## sec-61.a (Plug_translocon domain-containing protein) in Caenorhabditis elegans [O18239]

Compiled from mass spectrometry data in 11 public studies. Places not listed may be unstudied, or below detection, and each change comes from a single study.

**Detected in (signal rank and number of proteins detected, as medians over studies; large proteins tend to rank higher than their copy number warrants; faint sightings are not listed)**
intestine; no. 83 of 2100 (1 study)
whole animal; no. 200 of 5000 (3 studies, 130 to 900)
adult worm; no. 260 of 2100 (1 study)
gonad; no. 390 of 2500 (1 study)
young adult; no. 440 of 3000 (2 studies, 280 to 590)
whole organism; no. 720 of 3500 (3 studies, 620 to 1400)

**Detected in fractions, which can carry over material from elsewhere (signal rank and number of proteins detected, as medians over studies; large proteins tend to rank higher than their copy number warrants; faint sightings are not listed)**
whole-animal lysate, insoluble fraction; no. 540 of 2700 (1 study)

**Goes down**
single whole adult Caenorhabditis elegans worms | adult day 10 vs adult day 1 | 1.6x (n=10)
whole Caenorhabditis elegans worms | ufd-3 mutant vs wild type | 1.5x (n=3)
soluble fraction of lysate from non-synchronized hsp-17 deletion Caenorhabditis elegans heated at 37 °C | added Sip1 vs no added chaperone | 2.1x (n=4)
insoluble fraction of lysate from non-synchronized hsp-17 deletion Caenorhabditis elegans heated at 37 °C | added Sip1 vs no added chaperone | 1.7x (n=4)
whole 4-day-old adult Caenorhabditis elegans EG1285 unc-47p::GFP GABAergic reporter worms | 200 µg/mL silica nanoparticles vs water mock control | 1.7x (n=6)
whole wild-type Caenorhabditis elegans worms grown on E. coli | metformin (100 mM) vs untreated, in wild-type worms | 1.8x (n=3)

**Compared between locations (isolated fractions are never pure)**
Caenorhabditis elegans | gonad vs intestine, single-worm tissue | 7x lower (n=6)
Caenorhabditis elegans | gonad vs intestine, tissue pooled from five worms | 9.5x lower (n=4)
Caenorhabditis elegans | gonad vs intestine | 11x lower (n=3)